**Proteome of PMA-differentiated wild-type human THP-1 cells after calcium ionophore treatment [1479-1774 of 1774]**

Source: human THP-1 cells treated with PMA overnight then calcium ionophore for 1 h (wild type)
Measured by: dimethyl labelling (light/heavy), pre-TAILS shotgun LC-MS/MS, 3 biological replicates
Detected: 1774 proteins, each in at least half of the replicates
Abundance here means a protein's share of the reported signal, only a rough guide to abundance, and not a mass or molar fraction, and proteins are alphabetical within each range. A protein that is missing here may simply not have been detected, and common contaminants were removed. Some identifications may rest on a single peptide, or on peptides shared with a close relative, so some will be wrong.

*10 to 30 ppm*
gene	protein
AAAS	Aladin
AARS2	Alanine--tRNA ligase, mitochondrial
ACAD10	Acyl-CoA dehydrogenase family member 10
ADPRHL1	ADP-ribosylhydrolase like 1
AGPAT2	1-acyl-sn-glycerol-3-phosphate acyltransferase beta
AGT	Angiotensinogen
AK4	Adenylate kinase 4, mitochondrial
AKAP8L	A-kinase anchor protein 8-like
AKAP9	A-kinase anchor protein 9
ALDH16A1	Aldehyde dehydrogenase family 16 member A1
ALDH1B1	Aldehyde dehydrogenase X, mitochondrial
ALG5	Dolichyl-phosphate beta-glucosyltransferase
AP1G1	AP-1 complex subunit gamma-1
AP3B1	AP-3 complex subunit beta-1
AP3S1	AP-3 complex subunit sigma-1
APBB1IP	Amyloid beta A4 precursor protein-binding family B member 1-interacting protein
APEH	Acylamino-acid-releasing enzyme
ARID1A	AT-rich interactive domain-containing protein 1A
ARL8B	ADP-ribosylation factor-like protein 8B
ASAP1	Arf-GAP with SH3 domain, ANK repeat and PH domain-containing protein 1
ASPSCR1	Tether containing UBX domain for GLUT4
ATAD1	Outer mitochondrial transmembrane helix translocase
ATP6V1C1	V-type proton ATPase subunit C 1
ATXN2	Ataxin-2
B3GALNT2	UDP-GalNAc:beta-1,3-N-acetylgalactosaminyltransferase 2
BAZ1A	Bromodomain adjacent to zinc finger domain protein 1A
BCCIP	BRCA2 and CDKN1A-interacting protein
BLM	RecQ-like DNA helicase BLM
BLOC1S5	Biogenesis of lysosome-related organelles complex 1 subunit 5
BMI1	Polycomb complex protein BMI-1
BUB3	Mitotic checkpoint protein BUB3
BUD31	Protein BUD31 homolog
BZW2	eIF5-mimic protein 1
C5AR1	C5a anaphylatoxin chemotactic receptor 1
CCAR1	Cell division cycle and apoptosis regulator protein 1
CCDC86	Coiled-coil domain-containing protein 86
CCS	Copper chaperone for superoxide dismutase
CDK2	Cyclin-dependent kinase 2
CDK9	Cyclin-dependent kinase 9
CHERP	Calcium homeostasis endoplasmic reticulum protein
CHP1	Calcineurin B homologous protein 1
CIRBP	Cold-inducible RNA-binding protein
CLCN7	H(+)/Cl(-) exchange transporter 7
CNDP2	Cytosolic non-specific dipeptidase
CNOT3	CCR4-NOT transcription complex subunit 3
COPS7B	COP9 signalosome complex subunit 7b
CPNE8	Copine-8
CPS1	Carbamoyl-phosphate synthase [ammonia], mitochondrial
CTSL	Procathepsin L
DDAH2	Putative hydrolase DDAH2
DDX23	Probable ATP-dependent RNA helicase DDX23
DDX42	ATP-dependent RNA helicase DDX42
DDX56	Probable ATP-dependent RNA helicase DDX56
DHCR7	7-dehydrocholesterol reductase
DKC1	H/ACA ribonucleoprotein complex subunit DKC1
DLAT	Dihydrolipoyllysine-residue acetyltransferase component of pyruvate dehydrogenase complex, mitochondrial
DNAH2	Dynein axonemal heavy chain 2
DNTTIP2	Deoxynucleotidyltransferase terminal-interacting protein 2
DOCK2	Dedicator of cytokinesis protein 2
DOK3	Docking protein 3
DYNC1LI2	Cytoplasmic dynein 1 light intermediate chain 2
EHMT2	Histone-lysine N-methyltransferase EHMT2
EIF2B2	Translation initiation factor eIF2B subunit beta
ELMO1	Engulfment and cell motility protein 1
EMC8	ER membrane protein complex subunit 8
EML2	Echinoderm microtubule-associated protein-like 2
EPHX1	Epoxide hydrolase 1
EPS15L1	Epidermal growth factor receptor substrate 15-like 1
ERVK3-1	Endogenous retrovirus group K3 member 1
EXOSC8	Exosome complex component RRP43
FAM120A	Constitutive coactivator of PPAR-gamma-like protein 1
FAM162A	Protein FAM162A
FAM192A	Protein FAM192A
FAR1	Fatty acyl-CoA reductase 1
FNTA	Protein farnesyltransferase/geranylgeranyltransferase type-1 subunit alpha
FOXK1	Forkhead box protein K1
FTSJ3	pre-rRNA 2'-O-ribose RNA methyltransferase FTSJ3
G3BP1	Ras GTPase-activating protein-binding protein 1
GABPB1	GA-binding protein subunit beta-1
GALK1	Galactokinase
GALM	Galactose mutarotase
GAMT	Guanidinoacetate N-methyltransferase
GBE1	1,4-alpha-glucan-branching enzyme
GCDH	Glutaryl-CoA dehydrogenase, mitochondrial
GFUS	GDP-L-fucose synthase
GIT1	ARF GTPase-activating protein GIT1
GLB1	Beta-galactosidase
GLG1	Golgi apparatus protein 1
GOPC	Golgi-associated PDZ and coiled-coil motif-containing protein
GOT1	Aspartate aminotransferase, cytoplasmic
GPALPP1	GPALPP motifs-containing protein 1
GRAMD4	GRAM domain-containing protein 4
GYS1	Glycogen [starch] synthase, muscle
H3-7	Histone H3-7
HDAC2/HDAC1	Histone deacetylase 2
HEATR1	HEAT repeat-containing protein 1
HK1/HKDC1	Hexokinase-1
HK2	Hexokinase-2
HPR	Haptoglobin-related protein
HTRA2	Serine protease HTRA2, mitochondrial
HYI	Putative hydroxypyruvate isomerase
ICAM1	Intercellular adhesion molecule 1
IDH3A	Isocitrate dehydrogenase [NAD] subunit alpha, mitochondrial
IDH3G	Isocitrate dehydrogenase [NAD] subunit gamma, mitochondrial
IGF2R	Cation-independent mannose-6-phosphate receptor
IKBKB	Inhibitor of nuclear factor kappa-B kinase subunit beta
IKBKG	NF-kappa-B essential modulator
ILKAP	Integrin-linked kinase-associated serine/threonine phosphatase 2C
IPO5	Importin-5
IPO9	Importin-9
IRAG2	Inositol 1,4,5-triphosphate receptor associated 2
ITGAM	Integrin alpha-M
ITSN2	Intersectin-2
KANK1	KN motif and ankyrin repeat domain-containing protein 1
KGD4	Alpha-ketoglutarate dehydrogenase component 4
KIAA0930	Uncharacterized protein KIAA0930
KIAA2012	Uncharacterized protein KIAA2012
KIFC1	Kinesin-like protein KIFC1
KLC3	Kinesin light chain 3
KTN1	Kinectin
KYNU	Kynureninase
LIMD1	LIM domain-containing protein 1
LIMD2	LIM domain-containing protein 2
MAGED2	Melanoma-associated antigen D2
MAP3K7	Mitogen-activated protein kinase kinase kinase 7
MARK2	Serine/threonine-protein kinase MARK2
MARS1	Methionine--tRNA ligase, cytoplasmic
MEF2D	Myocyte-specific enhancer factor 2D
MFF	Mitochondrial fission factor
MGAT2	Alpha-1,6-mannosyl-glycoprotein 2-beta-N-acetylglucosaminyltransferase
MIA3	Transport and Golgi organization protein 1 homolog
MPP1	55 kDa erythrocyte membrane protein
MRPL10	Large ribosomal subunit protein uL10m
MRPL39	Large ribosomal subunit protein mL39
MRPL46	Large ribosomal subunit protein mL46
MRPS23	Small ribosomal subunit protein mS23
MTHFD1L	Monofunctional C1-tetrahydrofolate synthase, mitochondrial
NAGA	Alpha-N-acetylgalactosaminidase
NAXE	NAD(P)H-hydrate epimerase
NCK1	SH2/SH3 adapter protein NCK1
NDC1	Nucleoporin NDC1
NDUFA9	NADH dehydrogenase [ubiquinone] 1 alpha subcomplex subunit 9, mitochondrial
NDUFS5	NADH dehydrogenase [ubiquinone] iron-sulfur protein 5
NDUFS7	NADH dehydrogenase [ubiquinone] iron-sulfur protein 7, mitochondrial
NFKB2	Nuclear factor NF-kappa-B p100 subunit
NHERF1	Na(+)/H(+) exchange regulatory cofactor NHE-RF1
NHP2	H/ACA ribonucleoprotein complex subunit 2
NMT1	Glycylpeptide N-tetradecanoyltransferase 1
NOB1	RNA-binding protein NOB1
NOSIP	Nitric oxide synthase-interacting protein
NPLOC4	Nuclear protein localization protein 4 homolog
NSD3	Histone-lysine N-methyltransferase NSD3
NUP153	Nuclear pore complex protein Nup153
NUP205	Nuclear pore complex protein Nup205
NUP50	Nuclear pore complex protein Nup50
OAT	Ornithine aminotransferase, mitochondrial
OGDH	2-oxoglutarate dehydrogenase complex component E1
OGFR	Opioid growth factor receptor
OSTM1	Osteopetrosis-associated transmembrane protein 1
OTULINL	Inactive ubiquitin thioesterase OTULINL
PAFAH1B2	Platelet-activating factor acetylhydrolase IB subunit alpha2
PDLIM5	PDZ and LIM domain protein 5
PDS5B	Sister chromatid cohesion protein PDS5 homolog B
PDXDC1	Pyridoxal-dependent decarboxylase domain-containing protein 1
PELP1	Proline-, glutamic acid- and leucine-rich protein 1
PES1	Pescadillo homolog
PGM1	Phosphoglucomutase-1
PHF6	PHD finger protein 6
PHIP	PH-interacting protein
PLEKHO2	Pleckstrin homology domain-containing family O member 2
PLGRKT	Plasminogen receptor (KT)
PLS3	Plastin-3
PM20D2	Xaa-Arg dipeptidase
POLR1A	DNA-directed RNA polymerase I subunit RPA1
POLR1C	DNA-directed RNA polymerases I and III subunit RPAC1
POLR2A	DNA-directed RNA polymerase II subunit RPB1
POLR2D	DNA-directed RNA polymerase II subunit RPB4
PPP1R12A	Protein phosphatase 1 regulatory subunit 12A
PPP6R3	Serine/threonine-protein phosphatase 6 regulatory subunit 3
PRDX5	Peroxiredoxin-5, mitochondrial
PREB	Guanine nucleotide-exchange factor SEC12
PRKAR1A	cAMP-dependent protein kinase type I-alpha regulatory subunit
PRP4K	Serine/threonine-protein kinase PRP4 homolog
PSMB6	Proteasome subunit beta type-6
PSMD8	26S proteasome non-ATPase regulatory subunit 8
PSMG1	Proteasome assembly chaperone 1
PTPN12	Tyrosine-protein phosphatase non-receptor type 12
PTPN23	Tyrosine-protein phosphatase non-receptor type 23
PYGB	Glycogen phosphorylase, brain form
RAB2A/RAB2B	Ras-related protein Rab-2A
RAB35	Ras-related protein Rab-35
RAB6A/RAB6B	Ras-related protein Rab-6A
RASGRP2	RAS guanyl-releasing protein 2
RB1	Retinoblastoma-associated protein
RBM17	Splicing factor 45
RBM22	Pre-mRNA-splicing factor RBM22
RBM4B	RNA-binding protein 4B
RCC1L	RCC1-like G exchanging factor-like protein
RFC1	Replication factor C subunit 1
RNASEH2B	Ribonuclease H2 subunit B
RRP9	U3 small nucleolar RNA-interacting protein 2
SASH1	SAM and SH3 domain-containing protein 1
SCAMP3	Secretory carrier-associated membrane protein 3
SCRIB/LRRC1	Protein scribble homolog
SETD3	Actin-histidine N-methyltransferase
SHC1	SHC-transforming protein 1
SHISA9	Protein shisa-9
SKP1	S-phase kinase-associated protein 1
SLC2A5	Solute carrier family 2, facilitated glucose transporter member 5
SLC67A1	Solute carrier family 67 member A1
SMC4	Structural maintenance of chromosomes protein 4
SNRNP40	U5 small nuclear ribonucleoprotein 40 kDa protein
SNX1	Sorting nexin-1
SP110	Sp110 nuclear body protein
SPCS2	Signal peptidase complex subunit 2
SPP1	Osteopontin
SRGAP2/SRGAP2B/SRGAP2C	SLIT-ROBO Rho GTPase-activating protein 2
SRSF11	Serine/arginine-rich splicing factor 11
STAMBP	STAM-binding protein
STXBP3	Syntaxin-binding protein 3
SUPT5H	Transcription elongation factor SPT5
SUPT6H	Transcription elongation factor SPT6
SURF6	Surfeit locus protein 6
SYVN1	E3 ubiquitin-protein ligase synoviolin
TAF15	TATA-binding protein-associated factor 2N
TBC1D13	TBC1 domain family member 13
TBL2	Transducin beta-like protein 2
TBL3	Transducin beta-like protein 3
TCEA1	Transcription elongation factor A protein 1
TGFB1	Transforming growth factor beta-1 proprotein
TOMM34	Mitochondrial import receptor subunit TOM34
TPT1	Translationally-controlled tumor protein
TRIP12	E3 ubiquitin-protein ligase TRIP12
TRIP6	Thyroid receptor-interacting protein 6
TTC9	Tetratricopeptide repeat protein 9A
UBE2Q1	Ubiquitin-conjugating enzyme E2 Q1
UBE2Z	Ubiquitin-conjugating enzyme E2 Z
UBR4	E3 ubiquitin-protein ligase UBR4
UFD1	Ubiquitin recognition factor in ER-associated degradation protein 1
USP47	Ubiquitin carboxyl-terminal hydrolase 47
UTP3	Something about silencing protein 10
VDAC2	Non-selective voltage-gated ion channel VDAC2
VPS28	Vacuolar protein sorting-associated protein 28 homolog
WASHC2C	WASH complex subunit 2C
WDR26	WD repeat-containing protein 26
WDR33	pre-mRNA 3' end processing protein WDR33
WDR43	WD repeat-containing protein 43
WNK1	Serine/threonine-protein kinase WNK1
WTAP	Pre-mRNA-splicing regulator WTAP
XPO5	Exportin-5
YBX3	Y-box-binding protein 3
ZC3HC1	Zinc finger C3HC-type protein 1
ZFAND5	AN1-type zinc finger protein 5
ZFP36L1	mRNA decay activator protein ZFP36L1
ZFPL1	Zinc finger protein-like 1
ZMAT2	Zinc finger matrin-type protein 2

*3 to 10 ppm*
gene	protein_name
ACBD4	Acyl-CoA-binding domain-containing protein 4
BCL2L11	Bcl-2-like protein 11
CRYZ	Quinone oxidoreductase
CUL2	Cullin-2
CYB5B	Cytochrome b5 type B
DHX29	ATP-dependent RNA helicase DHX29
DHX30	ATP-dependent RNA helicase DHX30
DLST	Dihydrolipoyllysine-residue succinyltransferase component of 2-oxoglutarate dehydrogenase complex, mitochondrial
GNLY	Granulysin
LRRC59	Leucine-rich repeat-containing protein 59
MACF1	Microtubule-actin cross-linking factor 1, isoforms 1/2/3/4/5
MBP	Myelin basic protein
MTF2	Metal-response element-binding transcription factor 2
NLE1	Notchless protein homolog 1
PDXK	Pyridoxal kinase
PEX16	Peroxisomal membrane protein PEX16
PFAS	Phosphoribosylformylglycinamidine synthase
PLCB2	1-phosphatidylinositol 4,5-bisphosphate phosphodiesterase beta-2
PLPBP	Pyridoxal phosphate homeostasis protein
PSMB10	Proteasome subunit beta type-10
PSMD4	26S proteasome non-ATPase regulatory subunit 4
PTPA	Serine/threonine-protein phosphatase 2A activator
RHOC	Rho-related GTP-binding protein RhoC
RNF213	E3 ubiquitin-protein ligase RNF213
ROCK2	Rho-associated protein kinase 2
RPF2	Ribosome production factor 2 homolog
RPS4Y1	Small ribosomal subunit protein eS4, Y isoform 1
RRM1	Ribonucleoside-diphosphate reductase large subunit
RYBP	RING1 and YY1-binding protein
SCAMP2	Secretory carrier-associated membrane protein 2
SEC61B	Protein transport protein Sec61 subunit beta
SF3A2	Splicing factor 3A subunit 2
SLPI	Antileukoproteinase
SUZ12	Polycomb protein SUZ12
TMEM109	Voltage-gated monoatomic cation channel TMEM109
TRIM56	E3 ubiquitin-protein ligase TRIM56
ZEB2	Zinc finger E-box-binding homeobox 2

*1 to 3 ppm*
gene_name	protein_name
GET1	Guided entry of tail-anchored proteins factor 1
PCYOX1L	Prenylcysteine oxidase 1-like
RYR1	Ryanodine receptor 1